Arabidopsis thaliana CYP704A2 – At2g45510 [O64631]

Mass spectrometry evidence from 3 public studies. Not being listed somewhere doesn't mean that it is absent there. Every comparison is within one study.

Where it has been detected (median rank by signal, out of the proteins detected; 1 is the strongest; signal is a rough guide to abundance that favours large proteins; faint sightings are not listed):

seed — no. 930 of 7800 (1 study)
root — no. 3300 of 4800 (1 study)

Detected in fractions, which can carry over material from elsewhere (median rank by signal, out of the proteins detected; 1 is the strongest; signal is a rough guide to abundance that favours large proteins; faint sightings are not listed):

seed, monosomes — no. 540 of 6300 (1 study)
seed, polysomes — no. 510 of 5300 (1 study)

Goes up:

Cvi-0 vs Col-0, imbibed seeds, monosomal fraction — seeds of Arabidopsis thaliana accession Cvi-0 vs seeds of Arabidopsis thaliana accession Col-0 — 5.7x (n=3)
Cvi-0 vs Col-0, imbibed seeds, polysomal fraction — seeds of Arabidopsis thaliana accession Cvi-0 vs seeds of Arabidopsis thaliana accession Col-0 — 2.7x (n=3)